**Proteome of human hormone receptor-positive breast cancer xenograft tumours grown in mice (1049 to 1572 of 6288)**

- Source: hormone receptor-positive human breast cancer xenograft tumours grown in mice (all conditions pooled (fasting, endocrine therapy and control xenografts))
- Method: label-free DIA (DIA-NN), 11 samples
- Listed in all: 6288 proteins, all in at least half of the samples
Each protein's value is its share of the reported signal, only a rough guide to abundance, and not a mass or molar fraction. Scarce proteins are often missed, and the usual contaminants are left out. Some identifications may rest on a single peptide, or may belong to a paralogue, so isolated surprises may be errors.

rank,symbol,amount (ppm),seen in
1049,L1RE1,110,11/11
1050,C8orf34,110,11/11
1051,MCTS1,110,11/11
1052,NDUFA4,110,11/11
1053,SRSF5,110,11/11
1054,RAB1B,110,11/11
1055,SCRN1,110,11/11
1056,PPT1,110,11/11
1057,ASF1B/ASF1A,110,11/11
1058,EMC2,110,11/11
1059,NIPSNAP1,110,11/11
1060,SUN2,110,11/11
1061,PTPN1,110,11/11
1062,HEXB,110,11/11
1063,ANXA8,110,11/11
1064,UQCRB,110,11/11
1065,DNAJB12,110,11/11
1066,CSRP2,110,11/11
1067,SNX12,110,11/11
1068,BRIX1,110,11/11
1069,DDX27,110,11/11
1070,CSNK1A1,110,11/11
1071,LRPAP1,110,11/11
1072,PYM1,110,11/11
1073,TRMT112,110,11/11
1074,GNPNAT1,110,11/11
1075,PMVK,110,11/11
1076,KIF5C/KIF5B/KIF5A,110,11/11
1077,KPNA2,110,11/11
1078,PRKAR1A/PRKAR1B,110,11/11
1079,RBM39,110,11/11
1080,VPS4B,110,11/11
1081,EIF3G,110,11/11
1082,ZNF207,110,11/11
1083,SEPTIN6/SEPTIN8/SEPTIN11,110,11/11
1084,ATP2A2/ATP2A3,110,11/11
1085,ATP6V1B2,110,11/11
1086,DNAJA1,110,11/11
1087,UBA2,110,11/11
1088,TFG,110,11/11
1089,PDCD5,110,11/11
1090,TANC2,110,11/11
1091,PSMC1,110,11/11
1092,NUCB1,110,11/11
1093,CCAR1,110,11/11
1094,ACADVL,110,11/11
1095,EIF3J,110,11/11
1096,FKBP2,110,11/11
1097,EMC6,110,11/11
1098,ATP6V1A,110,11/11
1099,GARS1,110,11/11
1100,ITPRID2,110,11/11
1101,MED9,110,11/11
1102,TPD52,110,11/11
1103,DNM2/DNM1,110,11/11
1104,LAMP1,110,11/11
1105,ELOC,110,11/11
1106,GPD2,110,11/11
1107,EIF3H,110,11/11
1108,AKR1C3/AKR1C2,110,11/11
1109,XRCC4,110,11/11
1110,SIPA1,110,11/11
1111,RPL37A,110,11/11
1112,PALLD,110,11/11
1113,SMARCA5/SMARCA1,110,11/11
1114,GSTK1,110,11/11
1115,KARS1,110,11/11
1116,COPB2,110,11/11
1117,TPR,110,11/11
1118,FUBP3,110,11/11
1119,PYGB,110,11/11
1120,SNRPB2,110,11/11
1121,UBE2K,110,11/11
1122,UBE2Z,110,11/11
1123,SPTBN2/SPTB/SPTBN1,110,11/11
1124,SEMA3C,110,11/11
1125,CZIB,110,11/11
1126,ATP5PD,110,11/11
1127,YBX3/YBX1,110,11/11
1128,UBE2L3,110,11/11
1129,SRRM1,110,11/11
1130,LSM2,110,11/11
1131,SNRPA1,110,11/11
1132,PSMD3,110,11/11
1133,DDAH2,110,11/11
1134,VBP1,110,11/11
1135,PNPO,110,11/11
1136,ALDH6A1,110,11/11
1137,TECR,110,11/11
1138,HAT1,110,11/11
1139,COX7C,110,11/11
1140,POLE3,110,11/11
1141,ISYNA1,110,11/11
1142,PSMD2,110,11/11
1143,CHTOP,100,11/11
1144,YY1,100,11/11
1145,TXNRD1,100,11/11
1146,CORO1C,100,11/11
1147,ADSS2,100,11/11
1148,GMPPB,100,11/11
1149,AGR3,100,11/11
1150,DDX50/DDX21,100,11/11
1151,PDCD4,100,11/11
1152,RAB21,100,11/11
1153,RAD23A/RAD23B,100,11/11
1154,WBP11,100,11/11
1155,RAB5B,100,11/11
1156,LTA4H,100,11/11
1157,EIF3A,100,11/11
1158,UBL5,100,11/11
1159,PODXL,100,11/11
1160,P4HA1,100,11/11
1161,SMC1A,100,11/11
1162,APEH,100,11/11
1163,TCERG1,100,11/11
1164,SF3A2,100,11/11
1165,SF3B6,100,11/11
1166,ATP5PF,100,11/11
1167,LSS,100,11/11
1168,MTR,100,11/11
1169,TUBA1C,100,11/11
1170,SEPTIN2,100,11/11
1171,PDLIM5,100,11/11
1172,CSDE1,100,11/11
1173,MBOAT7,100,11/11
1174,HSPBP1,100,11/11
1175,TXNRD2,100,11/11
1176,EIF4G3/EIF4G1,100,11/11
1177,C3,100,11/11
1178,DDRGK1,100,11/11
1179,ATP2A3,100,11/11
1180,MLEC,100,11/11
1181,PSMD9,100,11/11
1182,TCEAL3,100,11/11
1183,CES1,100,11/11
1184,ANP32E,100,11/11
1185,PSMD7,100,11/11
1186,SF3A3,100,11/11
1187,ABI1,100,11/11
1188,UGGT1,100,11/11
1189,TSFM,100,11/11
1190,NIBAN2,100,11/11
1191,EMC8,100,11/11
1192,TMOD3,100,11/11
1193,MYH1/MYH2/MYH4,99,11/11
1194,SUCLG2,99,11/11
1195,ARHGAP1,99,11/11
1196,HSPG2,99,11/11
1197,MARS1,99,11/11
1198,SRP72,99,11/11
1199,ACOT7,98,11/11
1200,ATXN2L,98,11/11
1201,CLTB,98,11/11
1202,ISOC1,98,11/11
1203,RNPEP,98,11/11
1204,PFDN6,98,11/11
1205,MYH8/MYH4,98,11/11
1206,DTYMK,98,11/11
1207,DUSP23,98,11/11
1208,PRELP,98,11/11
1209,ATOX1,98,11/11
1210,ZNF486,97,11/11
1211,ELOB,97,11/11
1212,MYEF2,97,11/11
1213,HSPA4L/HSPA4/HSPH1,97,11/11
1214,CSTF2/CSTF2T,97,11/11
1215,CAPNS1,97,11/11
1216,OXSR1,97,11/11
1217,ARHGEF12,97,11/11
1218,SUCLA2,97,11/11
1219,ERLIN1/ERLIN2,96,11/11
1220,MTDH,96,11/11
1221,TPD52L1,96,11/11
1222,PNP,96,11/11
1223,UQCRH,96,11/11
1224,PGAM5,96,11/11
1225,TGM2,96,11/11
1226,CHMP3,96,11/11
1227,UBLCP1,96,11/11
1228,DHX36,96,11/11
1229,CD2BP2,96,11/11
1230,MACROD1,95,11/11
1231,ARGLU1,95,11/11
1232,ADI1,95,11/11
1233,DDX18,95,11/11
1234,PYCR3,95,11/11
1235,VTA1,95,11/11
1236,ZNRD2,95,11/11
1237,THUMPD1,95,11/11
1238,NAPA,95,11/11
1239,RRP1,95,11/11
1240,TOP2A/TOP2B,95,11/11
1241,BTF3,95,11/11
1242,TFAM,95,11/11
1243,FTL,95,11/11
1244,PML,95,11/11
1245,SNX1,95,11/11
1246,CTBP1,95,11/11
1247,CLIC3,95,11/11
1248,SAMHD1,94,11/11
1249,PNN,94,11/11
1250,RAB8B,94,11/11
1251,LMAN1,94,11/11
1252,PQBP1,94,11/11
1253,PDHB,94,11/11
1254,TUT4,94,11/11
1255,PPCS,94,11/11
1256,SQOR,94,11/11
1257,SEC61B,94,11/11
1258,TACO1,94,11/11
1259,ANXA3,94,11/11
1260,ADK,94,11/11
1261,PFAS,94,11/11
1262,ABCE1,93,11/11
1263,LRRC47,93,11/11
1264,POLR2E,93,11/11
1265,PPIL1,93,11/11
1266,ALCAM,93,11/11
1267,OCIAD1,93,11/11
1268,NPEPL1,93,11/11
1269,PRPS2/PRPS1,93,11/11
1270,QNG1,93,11/11
1271,RRP12,93,11/11
1272,RMDN1,93,11/11
1273,CBX1,93,11/11
1274,PCYOX1,93,11/11
1275,API5,92,11/11
1276,GLOD4,92,11/11
1277,PIK3R1,92,11/11
1278,KIF23,92,11/11
1279,CYB5R3,92,11/11
1280,ALDH5A1,92,11/11
1281,IAH1,92,11/11
1282,PES1,92,11/11
1283,HACD3,92,11/11
1284,RTRAF,92,11/11
1285,INTS13,92,11/11
1286,GNAS,92,11/11
1287,SHTN1,92,11/11
1288,MRPS18B,92,11/11
1289,SNX5,92,11/11
1290,LYPLA1,92,11/11
1291,PGM3,92,11/11
1292,SH3GL1,91,11/11
1293,GNG5,91,11/11
1294,RAB8A,91,11/11
1295,CERS2,91,11/11
1296,JUP,91,11/11
1297,TGFBI,91,11/11
1298,DDX6,91,11/11
1299,DPP7,91,11/11
1300,PAK1/PAK2,90,11/11
1301,NOP16,90,11/11
1302,FBN1,90,11/11
1303,HADH,90,11/11
1304,NTHL1,90,11/11
1305,GAR1,90,11/11
1306,PBDC1,90,11/11
1307,SGPL1,90,11/11
1308,TTC1,89,11/11
1309,NAA10,89,11/11
1310,IST1,89,11/11
1311,CLU,89,11/11
1312,NDUFB4,89,11/11
1313,SUN1,89,11/11
1314,RAB2A,89,11/11
1315,TCOF1,89,11/11
1316,PTRH2,89,11/11
1317,PPP2CA,89,11/11
1318,RAB14,89,11/11
1319,ERGIC1,89,11/11
1320,EIF2S2,89,11/11
1321,PPP1CA,88,11/11
1322,ARF6,88,11/11
1323,EBNA1BP2,88,11/11
1324,PREX1,88,11/11
1325,MSH2,88,11/11
1326,DNAJC9,88,11/11
1327,ITGAV,88,11/11
1328,DNAJB11,88,11/11
1329,CLNS1A,88,11/11
1330,HAGH,88,11/11
1331,NNT,88,11/11
1332,SFXN3,88,11/11
1333,ALDH7A1,87,11/11
1334,GRSF1,87,11/11
1335,SMARCC2/SMARCC1,87,11/11
1336,SART1,87,11/11
1337,DIAPH1,87,11/11
1338,CHMP4B,87,11/11
1339,USP39,87,11/11
1340,UFC1,87,11/11
1341,FLNC,86,11/11
1342,CHLSN,86,11/11
1343,USP7,86,11/11
1344,PARD6B,86,11/11
1345,MCRIP2,86,11/11
1346,SRP68,86,11/11
1347,LLGL2,86,11/11
1348,SPR,86,11/11
1349,LYPLA2,86,11/11
1350,PRPF40A,86,11/11
1351,ITPK1,86,11/11
1352,IGKV2D-29/IGKV2D-26/IGKV2-29,86,11/11
1353,FBLN2,86,11/11
1354,PIN4,86,11/11
1355,PMM2,86,11/11
1356,LSM6,86,11/11
1357,HSBP1,85,11/11
1358,NIPSNAP2,85,11/11
1359,RBM10,85,11/11
1360,CYRIB,85,11/11
1361,PRKACA/PRKACB,85,11/11
1362,PRPF3,85,11/11
1363,NDUFA12,85,11/11
1364,ASNS,85,11/11
1365,RECQL,85,11/11
1366,VMA12,85,11/11
1367,TRIP6,85,11/11
1368,TCEA1,85,11/11
1369,ZMPSTE24,85,11/11
1370,MPST,85,11/11
1371,ILVBL,85,11/11
1372,NAA15,85,11/11
1373,PPIE,85,11/11
1374,SERPINB1,85,11/11
1375,GSTZ1,85,11/11
1376,ACTL6A,84,11/11
1377,CHD3/CHD4,84,11/11
1378,HMGCS1,84,11/11
1379,EIF4G2,84,11/11
1380,S100A10,84,11/11
1381,MYO1B,84,11/11
1382,HMGA1,84,11/11
1383,RBM12,84,11/11
1384,NDUFA6,83,11/11
1385,STUB1,83,11/11
1386,SEC24C,83,11/11
1387,METTL26,83,11/11
1388,GGCT,83,11/11
1389,RAP2A/RAP2B/RAP2C,83,11/11
1390,MUC5AC,83,11/11
1391,MAPRE1,83,11/11
1392,EIF1AX,83,11/11
1393,ERH,83,11/11
1394,COPS4,83,11/11
1395,SPCS2,83,11/11
1396,CBS,83,11/11
1397,CTNNB1,83,11/11
1398,CDH1,82,11/11
1399,TBCB,82,11/11
1400,EMC1,82,11/11
1401,TOMM40,82,11/11
1402,OGN,82,11/11
1403,SCFD1,82,11/11
1404,DRG1,82,11/11
1405,AKR1C2,82,11/11
1406,FAM120A,82,11/11
1407,PLIN3,82,11/11
1408,CFDP1,82,11/11
1409,FBLL1/FBL,82,11/11
1410,VDAC3,82,11/11
1411,STAU1,82,11/11
1412,AP3B1,82,11/11
1413,PRPSAP2/PRPSAP1,82,11/11
1414,ERLIN2,81,11/11
1415,RANGAP1,81,11/11
1416,SRPRB,81,11/11
1417,C11orf98,81,11/11
1418,MTPN,81,11/11
1419,AP2A2/AP2A1,81,11/11
1420,AIP,81,11/11
1421,LMCD1,81,11/11
1422,NUP210,81,11/11
1423,TWF1,81,11/11
1424,RABIF,81,11/11
1425,RPS29,81,11/11
1426,PRPF4,80,11/11
1427,RABL6,80,11/11
1428,AKR1A1,80,11/11
1429,RDX,80,11/11
1430,TOR1AIP1,80,11/11
1431,NAT10,80,11/11
1432,MYH10,80,11/11
1433,MAP2K2/MAP2K1,80,11/11
1434,ACAD9,80,11/11
1435,INF2,79,11/11
1436,TMEM263,79,11/11
1437,RABL3,79,11/11
1438,FSCN1,79,11/11
1439,LSG1,79,11/11
1440,NDUFB9,79,11/11
1441,ABHD14B,79,11/11
1442,PAFAH1B1,79,11/11
1443,STOM,79,11/11
1444,SART3,79,11/11
1445,UBL4A,79,11/11
1446,NAA50,78,11/11
1447,AP1S1,78,11/11
1448,ZC3H14,78,11/11
1449,TSN,78,11/11
1450,CTSB,78,11/11
1451,VRK1,78,11/11
1452,COPS2,78,11/11
1453,EIF2A,78,11/11
1454,EIF5B,78,11/11
1455,DDX41,78,11/11
1456,MEPCE,78,11/11
1457,CTSZ,77,11/11
1458,CBLL1,77,11/11
1459,CYB5A,77,11/11
1460,FNBP4,77,11/11
1461,RHOG,77,11/11
1462,MYCBP,77,11/11
1463,CGN,77,11/11
1464,PLOD2,77,11/11
1465,FAHD1,77,11/11
1466,RNASEH2A,77,11/11
1467,CTBP2/CTBP1,77,11/11
1468,MAGOH/MAGOHB,77,11/11
1469,MYBBP1A,77,11/11
1470,P4HA2,76,11/11
1471,ARFGAP2,76,11/11
1472,MBNL2/MBNL1,76,11/11
1473,CMBL,76,11/11
1474,RBM4,76,11/11
1475,ABCF1,76,11/11
1476,EIF3L,76,11/11
1477,CAT,76,11/11
1478,CSK,76,11/11
1479,DNAJA2,76,11/11
1480,PUS7,76,11/11
1481,GTPBP4,76,11/11
1482,CYB5R1,76,11/11
1483,AKR7A2,76,11/11
1484,COL14A1,76,11/11
1485,GYG1,76,11/11
1486,GSTM3,76,11/11
1487,SUMF2,76,11/11
1488,CCS,75,11/11
1489,MYO6,75,11/11
1490,FABP5,75,11/11
1491,GRHPR,75,11/11
1492,MAPK1,75,11/11
1493,TAPBP,75,11/11
1494,AP1G1,75,11/11
1495,NSFL1C,75,11/11
1496,PPIH,75,11/11
1497,AP2A1,75,11/11
1498,ZNF217,75,11/11
1499,RPRD1B,75,11/11
1500,DNM1L,75,11/11
1501,DICER1,75,11/11
1502,HSD17B8,74,11/11
1503,PLEKHF2,74,11/11
1504,CRYZ,74,11/11
1505,PFDN5,74,11/11
1506,POGZ,74,11/11
1507,G3BP2,74,11/11
1508,CYC1,74,11/11
1509,MTA2,74,11/11
1510,BAG3,74,11/11
1511,ZC3H15,74,11/11
1512,GAA,74,11/11
1513,TNPO2/TNPO1,74,11/11
1514,CST3,74,11/11
1515,PRAF2,74,11/11
1516,ACTA1,74,11/11
1517,AIMP2,74,11/11
1518,ACAA1,74,11/11
1519,OAS2,74,11/11
1520,MAPK15,74,10/11
1521,CYFIP1,74,11/11
1522,FAM162A,74,11/11
1523,CTPS1,74,11/11
1524,SAFB2/SAFB,73,11/11
1525,DYNLL2,73,11/11
1526,DCTN3,73,11/11
1527,SF3B4,73,11/11
1528,LIMA1,73,11/11
1529,STOML2,73,11/11
1530,ITGB1,73,11/11
1531,WASF2,73,11/11
1532,KTN1,73,11/11
1533,CCDC47,73,11/11
1534,EIF2AK2,73,11/11
1535,NCLN,73,11/11
1536,DTD1,73,11/11
1537,IMP4,73,11/11
1538,LETM1,73,11/11
1539,BCAS2,73,11/11
1540,SLC12A2,73,11/11
1541,TOMM70,73,11/11
1542,SOWAHB,72,11/11
1543,MYOF,72,11/11
1544,ZYX,72,11/11
1545,SRSF11,72,11/11
1546,MVD,72,11/11
1547,SLC3A2,72,11/11
1548,SLC25A13,72,11/11
1549,MOGS,72,11/11
1550,ELN,72,11/11
1551,FUNDC2,72,11/11
1552,BSG,72,11/11
1553,ZNF185,72,11/11
1554,PABPN1,72,11/11
1555,HLA-C,72,11/11
1556,UBXN1,72,11/11
1557,CHMP2B,72,11/11
1558,OS9,72,11/11
1559,TIMM10,72,11/11
1560,RPL7L1,71,11/11
1561,PPAT,71,11/11
1562,IRF9,71,11/11
1563,S100P,71,11/11
1564,MSH3,71,11/11
1565,TRIP11,71,11/11
1566,IFIT1,71,11/11
1567,PPP1CC/PPP1CA/PPP1CB,70,11/11
1568,TIMM22,70,11/11
1569,REEP6,70,11/11
1570,PPL,70,11/11
1571,COPZ1,70,11/11
1572,CSNK2A2,70,11/11